# Aifm1 Apoptosis inducing factor mitochondria associated 1, Cricetulus griseus [G3H3X1]

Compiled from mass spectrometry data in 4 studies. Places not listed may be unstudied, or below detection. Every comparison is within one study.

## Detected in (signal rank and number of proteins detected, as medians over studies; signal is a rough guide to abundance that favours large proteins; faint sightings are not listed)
* CHO-K1GS cells; no. 230 of 4700 (1 study)
* CHO-K1 cells; no. 250 of 3700 (4 studies, 150 to 300)

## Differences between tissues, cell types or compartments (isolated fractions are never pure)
* small extracellular vesicles vs microvesicles, late death phase — Cricetulus griseus CHO-K1 cells — quantified only in EV late death (n=2)